# 50S ribosomal protein L29 (rpmC) in Azotobacter vinelandii

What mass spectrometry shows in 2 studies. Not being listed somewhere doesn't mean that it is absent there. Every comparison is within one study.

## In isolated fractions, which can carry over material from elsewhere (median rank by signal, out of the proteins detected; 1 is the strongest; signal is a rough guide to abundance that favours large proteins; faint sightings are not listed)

• cultured cells, outer membrane	rank 72 of 430 (1 study)
• cultured cells, cytoplasm	rank 95 of 750 (1 study)
• cultured cells, partially purified extract	rank 160 of 1300 (1 study)